# ADCY1 – Adenylate cyclase type 1, Homo sapiens

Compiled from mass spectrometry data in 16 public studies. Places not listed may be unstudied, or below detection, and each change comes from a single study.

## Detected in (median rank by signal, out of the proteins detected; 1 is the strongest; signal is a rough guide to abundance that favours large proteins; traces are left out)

- white matter	no. 1400 of 6900 (1 study)
- perirhinal cortex	no. 1600 of 4900 (1 study)
- prefrontal cortex	no. 2400 of 8500 (1 study)
- entorhinal cortex	no. 1900 of 4800 (1 study)
- frontal cortex	no. 1900 of 4100 (1 study)
- brain	no. 1900 of 4300 (2 studies, 1600 to 2200)
- CA1 region of hippocampus	no. 2200 of 5300 (1 study)
- hippocampus	no. 2400 of 5300 (1 study)
- temporal cortex	no. 2700 of 4800 (2 studies, 2700 to 2800)
- cerebral cortex	no. 3300 of 5600 (3 studies, 1800 to 3700)
- cortical organoids	no. 4100 of 6100 (1 study)

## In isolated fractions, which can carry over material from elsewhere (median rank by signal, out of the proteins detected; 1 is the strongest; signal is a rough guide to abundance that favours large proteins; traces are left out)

- angular gyrus, Sarkosyl-soluble fraction	no. 930 of 4000 (1 study)
- angular gyrus, sarkosyl-insoluble fraction	no. 1500 of 7500 (1 study)

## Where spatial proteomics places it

- plasma membrane	iNeurons

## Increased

- 10-week cortical organoids differentiated from human induced pluripotent stem cells vs human induced pluripotent stem cells (UCLiOO017-A-1 line); cortical organoids (IDMA medium) vs undifferentiated iPSCs: quantified only in IDMA organoid (n=3)
- 10-week cortical organoids differentiated from human induced pluripotent stem cells vs human induced pluripotent stem cells (UCLiOO017-A-1 line); cortical organoids (BrainPhys medium) vs undifferentiated iPSCs: quantified only in BrainPhys organoid (n=3)
- human KOLF2.1J iPSCs differentiated into neurons in culture; day 7 of neuronal differentiation vs undifferentiated iPSCs: quantified only in day 7 (n=5)
- human KOLF2.1J iPSCs differentiated into neurons in culture; day 10 of neuronal differentiation vs undifferentiated iPSCs: quantified only in day 10 (n=5)
- human KOLF2.1J iPSCs differentiated into neurons in culture; day 14 of neuronal differentiation vs undifferentiated iPSCs: quantified only in day 14 (n=5)
- human KOLF2.1J iPSCs differentiated into neurons in culture; day 21 of neuronal differentiation vs undifferentiated iPSCs: quantified only in day 21 (n=5)
- human KOLF2.1J iPSCs differentiated into neurons in culture; day 28 of neuronal differentiation vs undifferentiated iPSCs: quantified only in day 28 (n=5)

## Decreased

- frontal cortex tissue homogenates from human donors; cerebral amyloid angiopathy vs non-demented controls (Braak 0-3): 1.8x (n=5)
- human U937 promonocytic cells; prostratin vs untreated: 1.5x (n=3)

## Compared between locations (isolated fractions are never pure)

- cortical brain tissue of healthy adult humans; isolated cerebral vessels vs bulk cortical tissue: 2.7x lower (n=4)